**Plasmodium falciparum PF3D7_1209900, ABC transporter B family member 7, putative**

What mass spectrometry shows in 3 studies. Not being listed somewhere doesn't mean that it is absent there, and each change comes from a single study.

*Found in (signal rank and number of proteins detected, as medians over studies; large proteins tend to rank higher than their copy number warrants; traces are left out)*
  gametocytes — rank 1600 of 4300 (1 study)
  cultured cells — rank 2100 of 3800 (2 studies, 2000 to 2300)
  asexual blood stage (Plasmodium falciparum with Homo sapiens) — rank 2700 of 5900 (1 study)